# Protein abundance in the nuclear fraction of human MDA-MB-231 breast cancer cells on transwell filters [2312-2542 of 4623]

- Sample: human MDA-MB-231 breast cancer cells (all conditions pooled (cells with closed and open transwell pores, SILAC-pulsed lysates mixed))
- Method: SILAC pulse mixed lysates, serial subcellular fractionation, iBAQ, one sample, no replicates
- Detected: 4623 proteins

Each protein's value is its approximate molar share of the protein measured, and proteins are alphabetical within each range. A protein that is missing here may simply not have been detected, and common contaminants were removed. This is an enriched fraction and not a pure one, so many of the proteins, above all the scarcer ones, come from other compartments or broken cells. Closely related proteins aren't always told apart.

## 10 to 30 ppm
symbol	protein name	known location
BUD13	BUD13 homolog	nucleus
CERS2	Ceramide synthase 2	endoplasmic reticulum
COX5B	Cytochrome c oxidase subunit 5B, mitochondrial	mitochondrion
COX6B1	Cytochrome c oxidase subunit 6B1	mitochondrion
CUX1	Homeobox protein cut-like 1	nucleus
FKBP5	Peptidyl-prolyl cis-trans isomerase FKBP5	cytoplasm and nucleus
FNDC3B	Fibronectin type III domain-containing protein 3B	membrane
FOXK2	Forkhead box protein K2	nucleus and cytoplasm
FRG1	Protein FRG1	nucleus and cajal body
KCTD14	BTB/POZ domain-containing protein KCTD14	
KLC1	Kinesin light chain 1	cell projection and growth cone
L1CAM	Neural cell adhesion molecule L1	cell membrane and cell projection
LRCH4	Leucine-rich repeat and calponin homology domain-containing protein 4	cell membrane
MORF4L1	Mortality factor 4-like protein 1	nucleus
MRPS27	Small ribosomal subunit protein mS27	cytoplasm and mitochondrion
MRPS9	Small ribosomal subunit protein uS9m	mitochondrion
NME6	Nucleoside diphosphate kinase 6	
NMT2	Glycylpeptide N-tetradecanoyltransferase 2	cytoplasm and membrane
NRAS	GTPase NRas	cell membrane and Golgi
NUBP1	Cytosolic Fe-S cluster assembly factor NUBP1	cytoplasm and nucleus
NUDCD1	NudC domain-containing protein 1	cytoplasm and nucleus
OLA1	Obg-like ATPase 1	cytoplasm and nucleus
PCYT1A	Choline-phosphate cytidylyltransferase A	cytoplasm and cytosol
PDIA4	Protein disulfide-isomerase A4	endoplasmic reticulum and melanosome
PINX1	PIN2/TERF1-interacting telomerase inhibitor 1	nucleus and nucleolus
PSPH	Phosphoserine phosphatase	cytoplasm and cytosol
RAB23	Ras-related protein Rab-23	cell membrane and cytoplasm
RCOR1	REST corepressor 1	nucleus
RIF1	Telomere-associated protein RIF1	nucleus and chromosome
RYBP	RING1 and YY1-binding protein	nucleus and cytoplasm
SEC24B	Protein transport protein Sec24B	cytoplasmic vesicle and copii-coated vesicle membrane
SGTA	Small glutamine-rich tetratricopeptide repeat-containing protein alpha	cytoplasm and nucleus
SLX9	Ribosome biogenesis protein SLX9 homolog	nucleus and nucleolus
SMAP1	Stromal membrane-associated protein 1	cell membrane
STK26	Serine/threonine-protein kinase 26	cytoplasm and Golgi
TAF13	Transcription initiation factor TFIID subunit 13	nucleus
TAP1	Antigen peptide transporter 1	endoplasmic reticulum
TBC1D23	TBC1 domain family member 23	Golgi and cytoplasmic vesicle
TMED7/TICAM2	Transmembrane emp24 domain-containing protein 7	endoplasmic reticulum and Golgi
TMEM209	Transmembrane protein 209	membrane and nucleus
TRIM56	E3 ubiquitin-protein ligase TRIM56	cytoplasm
TRMT10C	tRNA methyltransferase 10 homolog C	mitochondrion
TSEN15	tRNA-splicing endonuclease subunit Sen15	nucleus and nucleolus
TSFM	Elongation factor Ts, mitochondrial	mitochondrion
TST	Thiosulfate sulfurtransferase	mitochondrion
WAPL	Wings apart-like protein homolog	nucleus and chromosome

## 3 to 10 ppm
symbol	name	known location
AASDHPPT	L-aminoadipate-semialdehyde dehydrogenase-phosphopantetheinyl transferase	cytoplasm and cytosol
ABHD17A	Alpha/beta hydrolase domain-containing protein 17A	cell membrane and endosome membrane
ABI2	Abl interactor 2	cytoplasm and nucleus
ACACA	Acetyl-CoA carboxylase 1	cytoplasm and cytosol
ACOX1	Peroxisomal acyl-coenzyme A oxidase 1	peroxisome
ADAM9	Disintegrin and metalloproteinase domain-containing protein 9	cell membrane and secreted
ADSL	Adenylosuccinate lyase	
AGFG1	Arf-GAP domain and FG repeat-containing protein 1	nucleus and cytoplasmic vesicle
AGO2	Protein argonaute-2	cytoplasm and p-body
AGPAT5	1-acyl-sn-glycerol-3-phosphate acyltransferase epsilon	endoplasmic reticulum and nucleus
APPL2	DCC-interacting protein 13-beta	early endosome membrane and nucleus
ARHGAP17	Rho GTPase-activating protein 17	membrane and cytoplasm
ARHGAP29	Rho GTPase-activating protein 29	
ARIH2	E3 ubiquitin-protein ligase ARIH2	nucleus and cytoplasm
ASH2L	Set1/Ash2 histone methyltransferase complex subunit ASH2	nucleus
ASNS	Asparagine synthetase [glutamine-hydrolyzing]	
BAIAP2	BAR/IMD domain-containing adapter protein 2	cytoplasm and membrane
BAZ1A	Bromodomain adjacent to zinc finger domain protein 1A	nucleus
BET1L	BET1-like protein	Golgi
BLVRB	Flavin reductase (NADPH)	cytoplasm
BOD1L1	Biorientation of chromosomes in cell division protein 1-like 1	chromosome
BRCC3	Lys-63-specific deubiquitinase BRCC36	nucleus and cytoplasm
BRD3	Bromodomain-containing protein 3	nucleus and chromosome
C2orf49	Ashwin	nucleus
C2orf69	Mitochondrial protein C2orf69	mitochondrion
CACTIN	Splicing factor Cactin	nucleus and cytoplasm
CAPN1	Calpain-1 catalytic subunit	cytoplasm and cell membrane
CD99L2	CD99 antigen-like protein 2	cell membrane and cell junction
CDC16	Cell division cycle protein 16 homolog	cytoplasm and cytoskeleton
CDC42BPB	Serine/threonine-protein kinase MRCK beta	cytoplasm and cell membrane
CENPC	Centromere protein C	nucleus and chromosome
CHAF1B	Chromatin assembly factor 1 subunit B	nucleus and cytoplasm
CLIC3	Chloride intracellular channel protein 3	nucleus and membrane
CLINT1	Clathrin interactor 1	cytoplasm and perinuclear region
COPS7B	COP9 signalosome complex subunit 7b	cytoplasm and nucleus
DARS2	Aspartate--tRNA ligase, mitochondrial	mitochondrion
DCUN1D5/DCUN1D4	DCN1-like protein 5	nucleus and cytoplasm
DDX55	ATP-dependent RNA helicase DDX55	nucleus and nucleoplasm
DHX29	ATP-dependent RNA helicase DHX29	cytoplasm
DNAJA3	DnaJ homolog subfamily A member 3, mitochondrial	mitochondrion and cytoplasm
DNAJC1	DnaJ homolog subfamily C member 1	endoplasmic reticulum and nucleus
DNAJC17	DnaJ homolog subfamily C member 17	cytoplasm and nucleus
EHMT1	Histone-lysine N-methyltransferase EHMT1	nucleus and chromosome
EIF2B3	Translation initiation factor eIF2B subunit gamma	cytoplasm and cytosol
ELOA	Elongin-A	nucleus
ENAH	Protein enabled homolog	cytoplasm and cytoskeleton
ENPP1	Ectonucleotide pyrophosphatase/phosphodiesterase family member 1	cell membrane and basolateral cell membrane
EPB41L2	Band 4.1-like protein 2	cytoplasm and cytoskeleton
EPS15L1	Epidermal growth factor receptor substrate 15-like 1	cell membrane and nucleus
ERCC6	DNA excision repair protein ERCC-6	nucleus and chromosome
F10	Coagulation factor X	secreted
FABP5	Fatty acid-binding protein 5	cytoplasm and nucleus
FAM76B	Protein FAM76B	nucleus
FHOD1	FH1/FH2 domain-containing protein 1	cytoplasm and cytoskeleton
FOXRED1	FAD-dependent oxidoreductase domain-containing protein 1	mitochondrion
GARS1	Glycine--tRNA ligase	cytoplasm and cell projection
GHDC	GH3 domain-containing protein	endoplasmic reticulum and nucleus
GLMN	Glomulin	
GNPNAT1	Glucosamine 6-phosphate N-acetyltransferase	Golgi and endosome membrane
GORASP2	Golgi reassembly-stacking protein 2	Golgi and endoplasmic reticulum
GPATCH4	G patch domain-containing protein 4	
GPN1	GPN-loop GTPase 1	cytoplasm and nucleus
GPX8	Probable glutathione peroxidase 8	membrane
GTF2F2	General transcription factor IIF subunit 2	nucleus
HINT2	Adenosine 5'-monophosphoramidase HINT2	mitochondrion
HK2	Hexokinase-2	mitochondrion and cytoplasm
HSD17B8	(3R)-3-hydroxyacyl-CoA dehydrogenase	mitochondrion
IFIT2	Interferon-induced protein with tetratricopeptide repeats 2	cytoplasm and endoplasmic reticulum
IRF2	Interferon regulatory factor 2	nucleus
ITCH	E3 ubiquitin-protein ligase Itchy homolog	cell membrane and cytoplasm
KIF20A	Kinesin-like protein KIF20A	Golgi and cytoplasm
KIF22	Kinesin-like protein KIF22	nucleus and cytoplasm
KMT2A	Histone-lysine N-methyltransferase 2A	nucleus
LACTB	Serine beta-lactamase-like protein LACTB, mitochondrial	mitochondrion
LAMP1	Lysosome-associated membrane glycoprotein 1	lysosome and endosome membrane
LARP4	La-related protein 4	cytoplasm and stress granule
LARP6	La-related protein 6	cytoplasm and nucleus
MAP1S	Microtubule-associated protein 1S	nucleus and cytoplasm
MAP3K20	Mitogen-activated protein kinase kinase kinase 20	cytoplasm and nucleus
MAP4K4	Mitogen-activated protein kinase kinase kinase kinase 4	cytoplasm
MAPK13	Mitogen-activated protein kinase 13	
MAPRE2	Microtubule-associated protein RP/EB family member 2	cytoplasm and cytoskeleton
MCM2	DNA replication licensing factor MCM2	nucleus and chromosome
MCMBP	Mini-chromosome maintenance complex-binding protein	nucleus
MED16	Mediator of RNA polymerase II transcription subunit 16	nucleus
MEF2D	Myocyte-specific enhancer factor 2D	nucleus
MEN1	Menin	nucleus
MEPCE	7SK snRNA methylphosphate capping enzyme	nucleus
MESD	LRP chaperone MESD	endoplasmic reticulum
MIDEAS	Mitotic deacetylase-associated SANT domain protein	nucleus
MMAB	Corrinoid adenosyltransferase MMAB	mitochondrion
MRPL12	Large ribosomal subunit protein bL12m	mitochondrion
MRPL28	Large ribosomal subunit protein bL28m	mitochondrion
MRPL39	Large ribosomal subunit protein mL39	mitochondrion
MRPL45	Large ribosomal subunit protein mL45	mitochondrion
MRPS17	Small ribosomal subunit protein uS17m	mitochondrion
MRPS18B	Small ribosomal subunit protein mS40	mitochondrion
MRPS22	Small ribosomal subunit protein mS22	mitochondrion
MRPS26	Small ribosomal subunit protein mS26	mitochondrion
MTA1	Metastasis-associated protein MTA1	nucleus and cytoplasm
MTHFD2	Bifunctional methylenetetrahydrofolate dehydrogenase/cyclohydrolase, mitochondrial	mitochondrion
NAA20	N-alpha-acetyltransferase 20	cytoplasm and nucleus
NASP	Nuclear autoantigenic sperm protein	cytoplasm and nucleus
NDUFA10	NADH dehydrogenase [ubiquinone] 1 alpha subcomplex subunit 10, mitochondrial	mitochondrion
NDUFA6	NADH dehydrogenase [ubiquinone] 1 alpha subcomplex subunit 6	mitochondrion
NEK9	Serine/threonine-protein kinase Nek9	cytoplasm and nucleus
NIPBL	Nipped-B-like protein	nucleus and chromosome
NR2C2	Nuclear receptor subfamily 2 group C member 2	nucleus
NRF1	Nuclear respiratory factor 1	nucleus
NSMCE1	Non-structural maintenance of chromosomes element 1 homolog	nucleus and chromosome
NSMCE4A	Non-structural maintenance of chromosomes element 4 homolog A	nucleus and chromosome
PAPOLA	Poly(A) polymerase alpha	cytoplasm and nucleus
PAXBP1	PAX3- and PAX7-binding protein 1	nucleus
PBRM1	Protein polybromo-1	nucleus
PDCL	Phosducin-like protein	cell projection and cilium
PDGFRB	Platelet-derived growth factor receptor beta	cell membrane and cytoplasmic vesicle
PDLIM2	PDZ and LIM domain protein 2	cytoplasm and nucleus
PDXDC1	Pyridoxal-dependent decarboxylase domain-containing protein 1	
PDZD11	PDZ domain-containing protein 11	secreted and cytoplasm
PITPNB	Phosphatidylinositol transfer protein beta isoform	Golgi and endoplasmic reticulum
PKP2	Plakophilin-2	nucleus and cell junction
PLAA	Phospholipase A-2-activating protein	nucleus and cytoplasm
PLAU	Urokinase-type plasminogen activator	secreted
PLCB3	1-phosphatidylinositol 4,5-bisphosphate phosphodiesterase beta-3	cytoplasm and membrane
PMF1	Polyamine-modulated factor 1	nucleus and chromosome
POLB	DNA polymerase beta	nucleus and cytoplasm
POLD2	DNA polymerase delta subunit 2	nucleus
POLR1D	DNA-directed RNA polymerases I and III subunit RPAC2	
PPM1F	Protein phosphatase 1F	
PPP3CA	Protein phosphatase 3 catalytic subunit alpha	cytoplasm and cell membrane
PPP4R1	Serine/threonine-protein phosphatase 4 regulatory subunit 1	
PRKCA	Protein kinase C alpha type	cytoplasm and cell membrane
PSMD10	26S proteasome non-ATPase regulatory subunit 10	cytoplasm and nucleus
PTK2	Focal adhesion kinase 1	cell junction and focal adhesion
RABEP1	Rab GTPase-binding effector protein 1	cytoplasm and early endosome
RAP2B	Ras-related protein Rap-2b	recycling endosome membrane
RBM15B	Putative RNA-binding protein 15B	nucleus and nucleoplasm
RBM4	RNA-binding protein 4	nucleus and nucleolus
RBM4B	RNA-binding protein 4B	nucleus and nucleolus
RHOT2	Mitochondrial Rho GTPase 2	mitochondrion
RIPOR1	Rho family-interacting cell polarization regulator 1	cytoplasm and Golgi
ROMO1	Reactive oxygen species modulator 1	mitochondrion
RSBN1	Lysine-specific demethylase 9	nucleus
SAV1	Protein salvador homolog 1	nucleus and cytoplasm
SCAMP2	Secretory carrier-associated membrane protein 2	Golgi and recycling endosome membrane
SETD3	Actin-histidine N-methyltransferase	cytoplasm and nucleus
SFSWAP	Splicing factor, suppressor of white-apricot homolog	nucleus
SH3BP1	SH3 domain-binding protein 1	cell projection and cell junction
SHC1	SHC-transforming protein 1	cytoplasm and cell junction
SHPRH	E3 ubiquitin-protein ligase SHPRH	
SIRT6	NAD-dependent protein deacylase sirtuin-6	nucleus and chromosome
SLAIN2	SLAIN motif-containing protein 2	cytoplasm and cytoskeleton
SMARCA2	SWI/SNF-related matrix-associated actin-dependent regulator of chromatin subfamily A member 2	nucleus
SNAP23	Synaptosomal-associated protein 23	cell membrane and synapse
SRC	Proto-oncogene tyrosine-protein kinase Src	cell membrane and mitochondrion
STEEP1	STING ER exit protein	cytoplasm and endoplasmic reticulum
SUCLG1	Succinate--CoA ligase [ADP/GDP-forming] subunit alpha, mitochondrial	mitochondrion
SUV39H1	Histone-lysine N-methyltransferase SUV39H1	nucleus and nucleoplasm
SUV39H2	Histone-lysine N-methyltransferase SUV39H2	nucleus and chromosome
TAF5	Transcription initiation factor TFIID subunit 5	nucleus
TCEA3	Transcription elongation factor A protein 3	nucleus
TFCP2	Alpha-globin transcription factor CP2	nucleus
TFIP11	Tuftelin-interacting protein 11	cytoplasm and nucleus
TLK2	Serine/threonine-protein kinase tousled-like 2	nucleus and nucleoplasm
TMED4	Transmembrane emp24 domain-containing protein 4	endoplasmic reticulum
TNPO3	Transportin-3	nucleus and cytoplasm
TRAP1	Heat shock protein 75 kDa, mitochondrial	mitochondrion
TRIM27	Zinc finger protein RFP	nucleus and cytoplasm
TRIM4	E3 ubiquitin-protein ligase TRIM4	cytoplasm
TRMT1L	tRNA (guanine(27)-N(2))-dimethyltransferase	nucleus and nucleolus
TUBGCP3	Gamma-tubulin complex component 3	cytoplasm and cytoskeleton
TYMS	Thymidylate synthase	nucleus and cytoplasm
UBR4	E3 ubiquitin-protein ligase UBR4	cytoplasm and cytoskeleton
USF1	Upstream stimulatory factor 1	nucleus
USP9X	Ubiquitin carboxyl-terminal hydrolase 9X	cytoplasm and cytosol
UTRN	Utrophin	postsynaptic cell membrane and cytoplasm
VEZF1	Vascular endothelial zinc finger 1	nucleus
VPS51	Vacuolar protein sorting-associated protein 51 homolog	Golgi and recycling endosome
WAC	WW domain-containing adapter protein with coiled-coil	nucleus
WFS1	Wolframin	endoplasmic reticulum and cytoplasmic vesicle
XPA	DNA repair protein complementing XP-A cells	nucleus
YES1	Tyrosine-protein kinase Yes	cell membrane and cytoplasm
ZC3H15	Zinc finger CCCH domain-containing protein 15	cytoplasm and nucleus
ZNF687	Zinc finger protein 687	cytoplasm and nucleus
ZNF830	Zinc finger protein 830	nucleus and chromosome